Title: Protein changes on differentiation of wild-type human SH-SY5Y neuroblastoma cells [1-360 of 1802]

Wild-type SH-SY5Y neuroblastoma cells were grown either in expansion medium or in differentiation medium, which drives them toward a neuron-like state. Whole-cell proteomes were compared by label-free data-independent mass spectrometry. The cells served as parental controls for USP7 knockout lines.

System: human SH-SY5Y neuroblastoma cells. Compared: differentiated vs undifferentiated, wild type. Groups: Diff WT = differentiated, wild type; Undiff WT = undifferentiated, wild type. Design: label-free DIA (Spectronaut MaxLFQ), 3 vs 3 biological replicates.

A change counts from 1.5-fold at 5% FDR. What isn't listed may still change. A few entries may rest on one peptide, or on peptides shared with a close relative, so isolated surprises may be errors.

Of 7021 proteins compared, 1008 were higher and 794 lower in “Diff WT” than in “Undiff WT”.

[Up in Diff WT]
Cellular retinoic acid-binding protein 2 (CRABP2)	45-fold, 3/3 agree, q=6e-07
Galanin peptides (GAL)	38-fold, 3/3 agree, q=0.003
ALK tyrosine kinase receptor (ALK)	26-fold, 3/3 agree, q=0.0002
Secretogranin-3 (SCG3)	21-fold, 3/3 agree, q=0.0005
Neural cell adhesion molecule L1 (L1CAM)	20-fold, 3/3 agree, q=4e-06
Phospholipid-transporting ATPase IH (ATP11A)	19-fold, 2/2 agree, q=1e-05
Collagen alpha-1(III) chain (COL3A1)	18-fold, 3/3 agree, q=9e-05
Midkine (MDK)	17-fold, 3/3 agree, q=8e-05
Gamma-glutamylaminecyclotransferase (GGACT)	16-fold, 3/3 agree, q=0.0004
Protein-glutamine gamma-glutamyltransferase 2 (TGM2)	16-fold, 3/3 agree, q=1e-06
Sorting nexin-18 (SNX18)	16-fold, 3/3 agree, q=7e-05
UPF0598 protein C8orf82 (C8orf82)	15-fold, 3/3 agree, q=0.0003
Complexin-2 (CPLX2)	14-fold, 3/3 agree, q=5e-05
H(+)/Cl(-) exchange transporter 6 (CLCN6)	11-fold, 3/3 agree, q=4e-05
Short coiled-coil protein (SCOC)	9.8-fold, 3/3 agree, q=0.002
Very long chain fatty acid elongase 1 (ELOVL1)	9.8-fold, 3/3 agree, q=0.003
G patch domain-containing protein 1 (GPATCH1)	9.7-fold, 3/3 agree, q=0.001
Apoptosis regulator Bcl-2 (BCL2)	9.7-fold, 3/3 agree, q=0.001
Serine/threonine-protein kinase DCLK1 (DCLK1)	9.4-fold, 3/3 agree, q=1e-05
Sphingomyelin phosphodiesterase (SMPD1)	9.4-fold, 3/3 agree, q=0.005
Nuclear receptor coactivator 1 (NCOA1)	9.2-fold, 3/3 agree, q=0.007
Immunoglobulin superfamily containing leucine-rich repeat protein 2 (ISLR2)	9.2-fold, 3/3 agree, q=0.005
Misshapen-like kinase 1 (MINK1)	8.7-fold, 3/3 agree, q=0.004
Thymosin beta-4 (TMSB4X)	8.6-fold, 3/3 agree, q=0.0002
TBC1 domain family member 1 (TBC1D1)	8.2-fold, 3/3 agree, q=0.01
Brain acid soluble protein 1 (BASP1)	8.2-fold, 3/3 agree, q=0.0001
G protein-coupled receptor kinase 5 (GRK5)	8.2-fold, 3/3 agree, q=0.006
EMILIN-1 (EMILIN1)	8-fold, 3/3 agree, q=4e-05
Tensin-3 (TNS3)	7.9-fold, 3/3 agree, q=2e-06
Alpha-internexin (INA)	7.8-fold, 3/3 agree, q=1e-06
Oxysterol-binding protein-related protein 7 (OSBPL7)	7.6-fold, 3/3 agree, q=0.01
Phosphofurin acidic cluster sorting protein 2 (PACS2)	7.5-fold, 3/3 agree, q=0.004
Mitochondrial carrier homolog 1 (MTCH1)	7.4-fold, 3/3 agree, q=0.001
Serine/threonine-protein kinase DCLK2 (DCLK2)	7.3-fold, 3/3 agree, q=0.003
Rap guanine nucleotide exchange factor 1 (RAPGEF1)	7-fold, 3/3 agree, q=0.006
Neurosecretory protein VGF (VGF)	6.9-fold, 3/3 agree, q=1e-06
Synaptotagmin-like protein 4 (SYTL4)	6.9-fold, 3/3 agree, q=0.0005
Transcription initiation factor TFIID subunit 13 (TAF13)	6.8-fold, 3/3 agree, q=0.007
Isoform of Q8NEY1, Neuron navigator 1 (NAV1)	6.7-fold, 3/3 agree, q=0.006
NAD-dependent protein deacetylase sirtuin-2 (SIRT2)	6.4-fold, 3/3 agree, q=0.002
ELAV-like protein 3 (ELAVL3)	6.3-fold, 3/3 agree, q=2e-05
Peripherin (PRPH)	6.3-fold, 3/3 agree, q=0.0001
Caytaxin (ATCAY)	6.2-fold, 3/3 agree, q=0.003
A-kinase anchor protein 12 (AKAP12)	6.2-fold, 3/3 agree, q=2e-05
Cochlin (COCH)	6.2-fold, 3/3 agree, q=0.004
Carboxypeptidase E (CPE)	6-fold, 3/3 agree, q=0.0001
Dihydropyrimidinase-related protein 1 (CRMP1)	5.8-fold, 3/3 agree, q=1e-06
Microtubule-associated protein tau (MAPT)	5.8-fold, 3/3 agree, q=0.0004
Catenin alpha-2 (CTNNA2)	5.7-fold, 3/3 agree, q=2e-05
1-phosphatidylinositol 4,5-bisphosphate phosphodiesterase beta-1 (PLCB1)	5.7-fold, 3/3 agree, q=7e-05
Glycoprotein endo-alpha-1,2-mannosidase-like protein (MANEAL)	5.6-fold, 3/3 agree, q=0.003
Poly [ADP-ribose] polymerase tankyrase-1 (TNKS)	5.5-fold, 2/2 agree, q=0.003
Calcium/calmodulin-dependent protein kinase type II subunit gamma (CAMK2G)	5.5-fold, 3/3 agree, q=1e-05
Epimerase family protein SDR39U1 (SDR39U1)	5.4-fold, 3/3 agree, q=0.001
Zinc finger protein 428 (ZNF428)	5.3-fold, 3/3 agree, q=0.002
Transmembrane protein 104 (TMEM104)	5.3-fold, 3/3 agree, q=0.03
Neuromodulin (GAP43)	5.2-fold, 3/3 agree, q=7e-05
Nidogen-1 (NID1)	5.2-fold, 3/3 agree, q=0.0008
Alpha/beta hydrolase domain-containing protein 17B (ABHD17B)	5.2-fold, 3/3 agree, q=0.004
Transcription elongation factor A protein-like 7 (TCEAL7)	5.1-fold, 3/3 agree, q=0.04
RUN and FYVE domain-containing protein 2 (RUFY2)	5.1-fold, 3/3 agree, q=0.005
Cellular retinoic acid-binding protein 1 (CRABP1)	5.1-fold, 3/3 agree, q=1e-06
Microtubule-associated protein RP/EB family member 3 (MAPRE3)	5.1-fold, 3/3 agree, q=0.0006
Synapsin-1 (SYN1)	4.9-fold, 3/3 agree, q=0.004
Ras-related protein Rab-3B (RAB3B)	4.9-fold, 3/3 agree, q=0.01
Versican core protein (VCAN)	4.9-fold, 3/3 agree, q=0.0001
Ciliary neurotrophic factor receptor subunit alpha (CNTFR)	4.8-fold, 3/3 agree, q=1e-06
Mitogen-activated protein kinase 7 (MAPK7)	4.8-fold, 3/3 agree, q=0.008
CREB-regulated transcription coactivator 1 (CRTC1)	4.8-fold, 3/3 agree, q=0.003
SH3 and PX domain-containing protein 2A (SH3PXD2A)	4.7-fold, 3/3 agree, q=0.0007
Serine dehydratase-like (SDSL)	4.7-fold, 3/3 agree, q=0.0007
PRA1 family protein 2 (PRAF2)	4.6-fold, 3/3 agree, q=1e-05
Small integral membrane protein 13 (SMIM13)	4.6-fold, 3/3 agree, q=0.003
Soluble lamin-associated protein of 75 kDa (FAM169A)	4.6-fold, 3/3 agree, q=0.0003
Occludin (OCLN)	4.6-fold, 2/2 agree, q=0.003
Secretogranin-1 (CHGB)	4.6-fold, 3/3 agree, q=0.0003
Protein O-GlcNAcase (OGA)	4.6-fold, 3/3 agree, q=2e-05
RUN domain-containing protein 3A (RUNDC3A)	4.5-fold, 3/3 agree, q=0.0002
Signal-induced proliferation-associated 1-like protein 2 (SIPA1L2)	4.5-fold, 3/3 agree, q=0.002
Alpha-L-iduronidase (IDUA)	4.5-fold, 3/3 agree, q=0.001
Nuclear factor 1 X-type (NFIX)	4.5-fold, 3/3 agree, q=0.02
Phosphatidylserine lipase ABHD16A (ABHD16A)	4.5-fold, 3/3 agree, q=0.0009
Delta(14)-sterol reductase TM7SF2 (TM7SF2)	4.5-fold, 3/3 agree, q=4e-05
SPATS2-like protein (SPATS2L)	4.5-fold, 3/3 agree, q=0.009
Kalirin (KALRN)	4.5-fold, 3/3 agree, q=0.0008
Cyclin-dependent kinase 2-associated protein 1 (CDK2AP1)	4.4-fold, 3/3 agree, q=0.04
Glycerophosphodiester phosphodiesterase 1 (GDE1)	4.4-fold, 3/3 agree, q=0.002
Neuroplastin (NPTN)	4.4-fold, 3/3 agree, q=0.002
SH2B adapter protein 1 (SH2B1)	4.4-fold, 3/3 agree, q=0.01
Guanine nucleotide-binding protein G(I)/G(S)/G(O) subunit gamma-2 (GNG2)	4.4-fold, 3/3 agree, q=2e-05
ELAV-like protein 4 (ELAVL4)	4.3-fold, 3/3 agree, q=8e-06
RNA-binding protein MEX3B (MEX3B)	4.3-fold, 3/3 agree, q=4e-05
Protein O-mannosyl-transferase TMTC2 (TMTC2)	4.3-fold, 3/3 agree, q=0.005
Glypican-2 (GPC2)	4.3-fold, 3/3 agree, q=0.0002
Shootin-1 (SHTN1)	4.2-fold, 3/3 agree, q=6e-05
Complexin-1 (CPLX1)	4.2-fold, 3/3 agree, q=0.003
Cytoplasmic FMR1-interacting protein 2 (CYFIP2)	4.2-fold, 3/3 agree, q=7e-05

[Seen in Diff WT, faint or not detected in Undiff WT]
Neuroligin-3 (NLGN3)	3/3 replicates
Testican-1 (SPOCK1)	3/3 replicates
Beta-1,4 N-acetylgalactosaminyltransferase 1 (B4GALNT1)	3/3 replicates
Mitogen-activated protein kinase 11 (MAPK11)	3/3 replicates
Secreted frizzled-related protein 1 (SFRP1)	3/3 replicates
Forkhead box protein C1 (FOXC1)	3/3 replicates
GTP-binding protein REM 2 (REM2)	3/3 replicates
CUGBP Elav-like family member 6 (CELF6)	3/3 replicates
Intercellular adhesion molecule 1 (ICAM1)	3/3 replicates
Choline dehydrogenase, mitochondrial (CHDH)	3/3 replicates
Microtubule-associated protein 6 (MAP6)	3/3 replicates
Copine-4 (CPNE4)	3/3 replicates
Tubulinyl-Tyr carboxypeptidase 1 (VASH1)	3/3 replicates
Integrator complex subunit 15 (INTS15)	3/3 replicates
Protein O-mannosyl-transferase TMTC4 (TMTC4)	3/3 replicates
Selenoprotein W (SELENOW)	3/3 replicates
Interferon regulatory factor 9 (IRF9)	3/3 replicates
Ankyrin-3 (ANK3)	3/3 replicates
Histone deacetylase complex subunit SAP30L (SAP30L)	3/3 replicates
Vesicular acetylcholine transporter (SLC18A3)	3/3 replicates
Ornithine decarboxylase (ODC1)	3/3 replicates
Formin-2 (FMN2)	3/3 replicates
Thrombospondin-2 (THBS2)	3/3 replicates
Bone morphogenetic protein 1 (BMP1)	3/3 replicates
Syndecan-3 (SDC3)	3/3 replicates
Cysteine-rich secretory protein LCCL domain-containing 1 (CRISPLD1)	3/3 replicates
Isoform of Q9H902, Receptor expression-enhancing protein (REEP1)	3/3 replicates
Retinoic acid receptor beta (RARB)	3/3 replicates
Plexin-A2 (PLXNA2)	3/3 replicates
Calsyntenin-1 (CLSTN1)	3/3 replicates
Clathrin coat assembly protein AP180 (SNAP91)	3/3 replicates
Secretagogin (SCGN)	3/3 replicates
C-Jun-amino-terminal kinase-interacting protein 1 (MAPK8IP1)	3/3 replicates
Glia-derived nexin (SERPINE2)	3/3 replicates
WAS/WASL-interacting protein family member 3 (WIPF3)	3/3 replicates
Tissue-type plasminogen activator (PLAT)	3/3 replicates
Calcium-dependent secretion activator 1 (CADPS)	3/3 replicates
Plastin-2 (LCP1)	3/3 replicates
SH3-containing GRB2-like protein 3-interacting protein 1 (SGIP1)	3/3 replicates
Zinc finger protein DPF3 (DPF3)	3/3 replicates
Homeobox protein Hox-D8 (HOXD8)	3/3 replicates
Protein cornichon homolog 2 (CNIH2)	3/3 replicates
Mitochondrial import receptor subunit TOM40B (TOMM40L)	3/3 replicates
Integrin alpha-5 (ITGA5)	3/3 replicates
GTP-binding protein Di-Ras1 (DIRAS1)	3/3 replicates
Collagen alpha-1(XXVI) chain (COL26A1)	3/3 replicates
Solute carrier family 35 member C2 (SLC35C2)	3/3 replicates
Protein ELFN1 (ELFN1)	3/3 replicates
Tau-tubulin kinase 1 (TTBK1)	3/3 replicates
FSD1-like protein (FSD1L)	3/3 replicates
MAGUK p55 subfamily member 3 (MPP3)	3/3 replicates
1-acyl-sn-glycerol-3-phosphate acyltransferase delta (AGPAT4)	3/3 replicates
Mitochondrial coenzyme A diphosphatase NUDT8 (NUDT8)	3/3 replicates
Protein CREG1 (CREG1)	3/3 replicates
Insulin-like growth factor-binding protein 3 (IGFBP3)	3/3 replicates
Tetratricopeptide repeat protein 9B (TTC9B)	3/3 replicates
UDP-glucuronosyltransferase 3A2 (UGT3A2)	3/3 replicates
Zinc finger BED domain-containing protein 3 (ZBED3)	3/3 replicates
Signal peptide peptidase-like 2A (SPPL2A)	3/3 replicates
Stromelysin-3 (MMP11)	3/3 replicates
Vimentin-type intermediate filament-associated coiled-coil protein (VMAC)	3/3 replicates
Amyloid beta precursor like protein 1 (APLP1)	3/3 replicates
RNA-binding E3 ubiquitin-protein ligase MEX3C (MEX3C)	3/3 replicates
Polyprenol dehydrogenase (DHRSX)	3/3 replicates
Teashirt homolog 3 (TSHZ3)	3/3 replicates
Metallophosphoesterase MPPED2 (MPPED2)	3/3 replicates
Nuclear distribution protein nudE-like 1 (NDEL1)	3/3 replicates
Tumor protein p63-regulated gene 1-like protein (TPRG1L)	3/3 replicates
Mucolipin-1 (MCOLN1)	3/3 replicates
Ceramide-1-phosphate transfer protein (CPTP)	3/3 replicates
DENN domain-containing protein 2A (DENND2A)	3/3 replicates
Granule associated Rac and RHOG effector protein 1 (GARRE1)	3/3 replicates
Espin-like protein (ESPNL)	3/3 replicates
Alpha-N-acetylneuraminate alpha-2,8-sialyltransferase ST8SIA3 (ST8SIA3)	3/3 replicates
Synaptic vesicle 2-related protein (SVOP)	3/3 replicates
Malignant fibrous histiocytoma-amplified sequence 1 (MFHAS1)	3/3 replicates
DENN domain-containing protein 1A (DENND1A)	3/3 replicates
Metalloproteinase inhibitor 2 (TIMP2)	3/3 replicates
Acid-sensing ion channel 1 (ASIC1)	3/3 replicates
Sprouty-related, EVH1 domain-containing protein 3 (SPRED3)	3/3 replicates
Alpha-mannosidase 2C1 (MAN2C1)	3/3 replicates
Serine/threonine-protein kinase 36 (STK36)	3/3 replicates
TRAF2 and NCK-interacting protein kinase (TNIK)	3/3 replicates
Phosphomannomutase 1 (PMM1)	3/3 replicates
Protein FAM193B (FAM193B)	3/3 replicates
Dolichol kinase (DOLK)	3/3 replicates
Lysophosphatidic acid receptor 1 (LPAR1)	3/3 replicates
C2 calcium-dependent domain-containing protein 4C (C2CD4C)	3/3 replicates
Pleiotrophin (PTN)	3/3 replicates
Transient receptor potential cation channel subfamily M member 4 (TRPM4)	3/3 replicates
Uncharacterized protein C6orf136 (C6orf136)	3/3 replicates
E3 ubiquitin-protein ligase MGRN1 (MGRN1)	3/3 replicates
Zinc finger protein 37 homolog (ZFP37)	3/3 replicates
Tripartite motif-containing protein 67 (TRIM67)	3/3 replicates
GTP-binding protein Rit1 (RIT1)	3/3 replicates
F-box/WD repeat-containing protein 2 (FBXW2)	3/3 replicates
PR domain zinc finger protein 8 (PRDM8)	3/3 replicates
RWD domain-containing protein 3 (RWDD3)	3/3 replicates

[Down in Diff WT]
Transmembrane protein 100 (TMEM100)	1900-fold, 3/3 agree, q=0.01
Centromere protein W (CENPW)	120-fold, 2/2 agree, q=0.006
Protein S100-A10 (S100A10)	22-fold, 3/3 agree, q=2e-06
Protein MCM10 homolog (MCM10)	18-fold, 3/3 agree, q=0.001
Ribonuclease P protein subunit p14 (RPP14)	17-fold, 2/2 agree, q=0.01
Aurora kinase A (AURKA)	13-fold, 2/2 agree, q=0.003
Retrotransposon-like protein 1 (RTL1)	11-fold, 3/3 agree, q=6e-07
Glypican-4 (GPC4)	10-fold, 3/3 agree, q=0.0004
Nicotinamide N-methyltransferase (NNMT)	9.4-fold, 2/2 agree, q=0.004
Angiotensin-converting enzyme (ACE)	9.3-fold, 2/2 agree, q=0.01
NAD(P)H dehydrogenase [quinone] 1 (NQO1)	8.6-fold, 2/2 agree, q=0.003
Adenylate kinase 4, mitochondrial (AK4)	7.3-fold, 3/3 agree, q=0.0001
Transmembrane ascorbate-dependent reductase CYB561 (CYB561)	7.2-fold, 3/3 agree, q=0.0001
Equilibrative nucleoside transporter 1 (SLC29A1)	6.7-fold, 3/3 agree, q=0.0004
Neutral amino acid transporter B(0) (SLC1A5)	6.7-fold, 3/3 agree, q=1e-06
Protein FEV (FEV)	6.5-fold, 3/3 agree, q=0.0003
Isochorismatase domain-containing protein 1 (ISOC1)	6.1-fold, 3/3 agree, q=1e-06
Cystathionine beta-synthase (CBS)	6.1-fold, 3/3 agree, q=8e-06
Transmembrane protein 115 (TMEM115)	5.7-fold, 2/2 agree, q=0.01
Transcriptional coactivator YAP1 (YAP1)	5.5-fold, 3/3 agree, q=0.0001
Pleckstrin homology domain-containing family G member 4B (PLEKHG4B)	5.5-fold, 2/2 agree, q=0.02
Cdc42 effector protein 2 (CDC42EP2)	5.5-fold, 2/2 agree, q=0.008
Prelamin-A/C (LMNA)	5.5-fold, 3/3 agree, q=1e-06
[Pyruvate dehydrogenase [acetyl-transferring]]-phosphatase 2, mitochondrial (PDP2)	5.4-fold, 2/2 agree, q=0.004
Phosphoinositide-3-kinase-interacting protein 1 (PIK3IP1)	5.3-fold, 2/2 agree, q=0.01
Prolyl 4-hydroxylase subunit alpha-2 (P4HA2)	5.3-fold, 3/3 agree, q=0.0003
Bcl-2-like protein 12 (BCL2L12)	5.2-fold, 3/3 agree, q=0.0006
Protein delta homolog 1 (DLK1)	5.1-fold, 3/3 agree, q=0.002
Synaptopodin (SYNPO)	5-fold, 3/3 agree, q=0.0005
DNA oxidative demethylase ALKBH2 (ALKBH2)	5-fold, 3/3 agree, q=5e-05
Tyrosine-protein kinase Lyn (LYN)	4.8-fold, 3/3 agree, q=0.003
Gem-associated protein 7 (GEMIN7)	4.8-fold, 3/3 agree, q=0.004
Aminoacylase-1 (ACY1)	4.8-fold, 3/3 agree, q=4e-05
U6 snRNA-associated Sm-like protein LSm5 (LSM5)	4.8-fold, 2/2 agree, q=0.007
Synaptosomal-associated protein 23 (SNAP23)	4.7-fold, 3/3 agree, q=2e-05
Steroid hormone receptor ERR1 (ESRRA)	4.7-fold, 3/3 agree, q=0.005
Intraflagellar transport protein 172 homolog (IFT172)	4.7-fold, 3/3 agree, q=0.03
Plastin-1 (PLS1)	4.7-fold, 3/3 agree, q=0.004
Copper-transporting ATPase 2 (ATP7B)	4.6-fold, 3/3 agree, q=0.01
Prolyl 4-hydroxylase subunit alpha-1 (P4HA1)	4.6-fold, 3/3 agree, q=1e-05
DNA excision repair protein ERCC-8 (ERCC8)	4.5-fold, 3/3 agree, q=0.005
Melanotransferrin (MELTF)	4.4-fold, 2/2 agree, q=0.02
Chondroitin sulfate N-acetylgalactosaminyltransferase 2 (CSGALNACT2)	4.3-fold, 3/3 agree, q=0.006
cGMP-inhibited 3',5'-cyclic phosphodiesterase 3A (PDE3A)	4.3-fold, 2/2 agree, q=0.01
Protein S100-A6 (S100A6)	4.3-fold, 3/3 agree, q=7e-05
Mitochondrial fission process protein 1 (MTFP1)	4.2-fold, 2/2 agree, q=0.003
Collagen alpha-2(IV) chain (COL4A2)	4.2-fold, 3/3 agree, q=0.002
Actin-binding LIM protein 1 (ABLIM1)	4.1-fold, 3/3 agree, q=0.0005
Hexokinase-2 (HK2)	4.1-fold, 3/3 agree, q=3e-05
Annexin A2 (ANXA2)	4.1-fold, 3/3 agree, q=2e-06
Branched-chain-amino-acid aminotransferase, cytosolic (BCAT1)	4.1-fold, 3/3 agree, q=2e-05
Serine hydroxymethyltransferase, mitochondrial (SHMT2)	4-fold, 3/3 agree, q=3e-06
WD repeat-containing and planar cell polarity effector protein fritz homolog (WDPCP)	4-fold, 3/3 agree, q=0.0004
Epidermal growth factor receptor (EGFR)	4-fold, 3/3 agree, q=2e-05
Serine/threonine-protein kinase 26 (STK26)	4-fold, 3/3 agree, q=4e-05
Mitochondrial peptide methionine sulfoxide reductase (MSRA)	3.9-fold, 2/2 agree, q=0.02
PDZ and LIM domain protein 1 (PDLIM1)	3.9-fold, 3/3 agree, q=7e-05
Protein kinase C alpha type (PRKCA)	3.8-fold, 3/3 agree, q=6e-05
Reticulocalbin-1 (RCN1)	3.8-fold, 3/3 agree, q=7e-05
Cholinesterase (BCHE)	3.8-fold, 3/3 agree, q=0.0001
Homeobox and leucine zipper protein Homez (HOMEZ)	3.8-fold, 3/3 agree, q=0.0002
Cyclin-dependent kinases regulatory subunit 2 (CKS2)	3.8-fold, 3/3 agree, q=0.0009
Tapasin (TAPBP)	3.7-fold, 2/2 agree, q=0.02
Fructose-bisphosphate aldolase C (ALDOC)	3.7-fold, 3/3 agree, q=1e-05
AMMECR1-like protein (AMMECR1L)	3.7-fold, 3/3 agree, q=0.03
Protein PALS2 (PALS2)	3.7-fold, 3/3 agree, q=3e-05
FHF complex subunit HOOK-interacting protein 2B (FHIP2B)	3.6-fold, 2/2 agree, q=0.04
Dolichyl-diphosphooligosaccharide--protein glycosyltransferase subunit KCP2 (KRTCAP2)	3.6-fold, 3/3 agree, q=0.02
Plastin-3 (PLS3)	3.5-fold, 3/3 agree, q=1e-05
Cyclin-dependent kinase inhibitor 1C (CDKN1C)	3.5-fold, 3/3 agree, q=0.001
Deoxyhypusine hydroxylase (DOHH)	3.5-fold, 3/3 agree, q=5e-05
Serine/threonine-protein kinase ATR (ATR)	3.5-fold, 3/3 agree, q=0.002
Dynein axonemal assembly factor 5 (DNAAF5)	3.4-fold, 3/3 agree, q=4e-05
FH1/FH2 domain-containing protein 1 (FHOD1)	3.4-fold, 3/3 agree, q=7e-05
Neuronal cell adhesion molecule (NRCAM)	3.4-fold, 3/3 agree, q=0.0005
Immunoglobulin superfamily member 1 (IGSF1)	3.3-fold, 3/3 agree, q=0.01
Solute carrier family 2, facilitated glucose transporter member 1 (SLC2A1)	3.3-fold, 3/3 agree, q=0.0005
Translocator protein (TSPO)	3.3-fold, 3/3 agree, q=0.003
Zinc finger CCCH domain-containing protein 8 (ZC3H8)	3.3-fold, 2/2 agree, q=0.02
Neuroserpin (SERPINI1)	3.3-fold, 3/3 agree, q=0.003
Vasorin (VASN)	3.2-fold, 3/3 agree, q=0.007
Trans-3-hydroxy-L-proline dehydratase (L3HYPDH)	3.2-fold, 3/3 agree, q=0.02
Caspase-7 (CASP7)	3.2-fold, 2/2 agree, q=0.005
Phosphoserine aminotransferase (PSAT1)	3.2-fold, 3/3 agree, q=3e-05
Platelet-derived growth factor receptor beta (PDGFRB)	3.2-fold, 3/3 agree, q=0.002
L-lactate dehydrogenase A chain (LDHA)	3.2-fold, 3/3 agree, q=4e-06
Transmembrane protein 119 (TMEM119)	3.2-fold, 3/3 agree, q=0.0009
Ribosome biogenesis protein WDR12 (WDR12)	3.2-fold, 3/3 agree, q=2e-05
PDZ and LIM domain protein 3 (PDLIM3)	3.1-fold, 3/3 agree, q=0.0006
Sodium bicarbonate cotransporter 3 (SLC4A7)	3.1-fold, 3/3 agree, q=0.001
ATP-binding cassette sub-family D member 2 (ABCD2)	3.1-fold, 3/3 agree, q=0.009
Lysosomal cholesterol signaling protein (GPR155)	3.1-fold, 3/3 agree, q=0.03
PDZ and LIM domain protein 5 (PDLIM5)	3.1-fold, 3/3 agree, q=2e-05
Twist-related protein 1 (TWIST1/TWIST2)	3.1-fold, 3/3 agree, q=0.004
Multifunctional protein CAD (CAD)	3.1-fold, 3/3 agree, q=8e-06
Integrin alpha-1 (ITGA1)	3-fold, 3/3 agree, q=5e-05
DNA polymerase epsilon subunit 2 (POLE2)	3-fold, 3/3 agree, q=0.006

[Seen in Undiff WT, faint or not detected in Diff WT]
Protein S100-A4 (S100A4)	3/3 replicates
Transmembrane protein 108 (TMEM108)	3/3 replicates
Hormone-sensitive lipase (LIPE)	3/3 replicates
Sodium-dependent noradrenaline transporter (SLC6A2)	3/3 replicates
Protein phosphatase EYA4 (EYA4)	3/3 replicates
Endothelial transcription factor GATA-2 (GATA2)	3/3 replicates
Thrombospondin-1 (THBS1)	3/3 replicates
Zinc finger protein 354C (ZNF354C)	3/3 replicates
Interferon regulatory factor 6 (IRF6)	3/3 replicates
Ankyrin repeat and SOCS box protein 9 (ASB9)	3/3 replicates
Sodium-coupled neutral amino acid symporter 1 (SLC38A1)	3/3 replicates
GRB2-associated and regulator of MAPK protein 1 (GAREM1)	3/3 replicates
Achaete-scute homolog 1 (ASCL1)	3/3 replicates
IgG receptor FcRn large subunit p51 (FCGRT)	3/3 replicates
Synaptotagmin-4 (SYT4)	3/3 replicates
ETS domain-containing protein Elk-1 (ELK1)	3/3 replicates
Ephrin-B1 (EFNB1)	3/3 replicates
Heme oxygenase 1 (HMOX1)	3/3 replicates
Ras GTPase-activating protein 4 (RASA4)	3/3 replicates
Tetraspanin-8 (TSPAN8)	3/3 replicates
Copper homeostasis protein cutC homolog (CUTC)	3/3 replicates
A disintegrin and metalloproteinase with thrombospondin motifs 19 (ADAMTS19)	3/3 replicates
DnaJ homolog subfamily C member 30, mitochondrial (DNAJC30)	3/3 replicates
Sodium-dependent phosphate transporter 1 (SLC20A1)	3/3 replicates
DNA annealing helicase and endonuclease ZRANB3 (ZRANB3)	3/3 replicates
Cytochrome b-245 light chain (CYBA)	3/3 replicates
Homeobox protein TGIF2 (TGIF2)	3/3 replicates
Butyrophilin subfamily 3 member A3 (BTN3A3/BTN3A1/BTN3A2)	3/3 replicates
G protein-coupled receptor kinase 3 (GRK3)	3/3 replicates
Polypeptide N-acetylgalactosaminyltransferase 13 (GALNT13)	3/3 replicates
Guanylate-binding protein 4 (GBP4)	3/3 replicates
Enoyl-CoA hydratase domain-containing protein 3, mitochondrial (ECHDC3)	3/3 replicates
Complement C4-A (C4A)	3/3 replicates
Oxysterol-binding protein-related protein 3 (OSBPL3)	3/3 replicates
Inositol 1,4,5-trisphosphate-gated calcium channel ITPR3 (ITPR3)	3/3 replicates
Protein phosphatase 1 regulatory subunit 35 (PPP1R35)	3/3 replicates
RB1-inducible coiled-coil protein 1 (RB1CC1)	3/3 replicates
Astrotactin-2 (ASTN2)	3/3 replicates
Microtubule-associated protein 9 (MAP9)	3/3 replicates
Lysophosphatidic acid phosphatase type 6 (ACP6)	3/3 replicates
Caspase recruitment domain-containing protein 9 (CARD9)	3/3 replicates
Low-density lipoprotein receptor-related protein 4 (LRP4)	3/3 replicates
Guanine nucleotide exchange factor subunit RIC1 (RIC1)	3/3 replicates
Mitochondrial fission regulator 1 (MTFR1)	3/3 replicates
Unconventional myosin-Ie (MYO1E)	3/3 replicates
Tetraspanin-15 (TSPAN15)	3/3 replicates
RWD domain-containing protein 2B (RWDD2B)	3/3 replicates
Epiplakin (EPPK1)	3/3 replicates
Paraneoplastic antigen-like protein 8A (PNMA8A)	3/3 replicates
NHS-like protein 3 (NHSL3)	3/3 replicates
Forkhead box protein J2 (FOXJ2)	3/3 replicates
UDP-glucuronic acid decarboxylase 1 (UXS1)	3/3 replicates
Adhesion G protein-coupled receptor E5 (ADGRE5)	3/3 replicates
Short stature homeobox protein (SHOX/SHOX2)	3/3 replicates
Solute carrier family 2, facilitated glucose transporter member 4 (SLC2A4)	3/3 replicates
Protein SHQ1 homolog (SHQ1)	3/3 replicates
Cell division cycle-associated protein 3 (CDCA3)	3/3 replicates
Guanylate cyclase soluble subunit alpha-1 (GUCY1A1)	3/3 replicates
Receptor-type tyrosine-protein phosphatase epsilon (PTPRE)	3/3 replicates
Dedicator of cytokinesis protein 10 (DOCK10)	3/3 replicates
Isoform of Q1ZZU3, DNA repair protein SWI5 homolog (SWI5)	3/3 replicates
Transcription factor Sp1 (SP1)	3/3 replicates
Insulin receptor (INSR)	3/3 replicates
AT-rich interactive domain-containing protein 5B (ARID5B)	3/3 replicates
ATP-dependent DNA helicase Q4 (RECQL4)	3/3 replicates
Zinc finger BED domain-containing protein 6 (ZBED6)	3/3 replicates
Polycomb group RING finger protein 5 (PCGF5)	3/3 replicates
H/ACA ribonucleoprotein complex non-core subunit NAF1 (NAF1)	3/3 replicates

Neuronal and neuroendocrine proteins rise, among them galanin, secretogranin-3, L1CAM, doublecortin and ALK, as does the retinoic acid-binding protein CRABP2. Proliferation proteins such as aurora kinase A, MCM10 and CENPW fall, consistent with exit from the cell cycle. The proneural factor ASCL1 was not detected in differentiated cells.